Danio rerio LYR motif-containing protein 9 (lyrm9) [B3DFV0]

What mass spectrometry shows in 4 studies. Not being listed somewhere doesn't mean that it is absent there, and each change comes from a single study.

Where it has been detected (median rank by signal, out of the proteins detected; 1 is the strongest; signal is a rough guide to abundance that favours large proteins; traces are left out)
retina: rank 560 of 1300 (1 study)
brain: rank 420 of 710 (1 study)
liver: rank 2700 of 5200 (1 study)
sperm: rank 2600 of 4700 (1 study)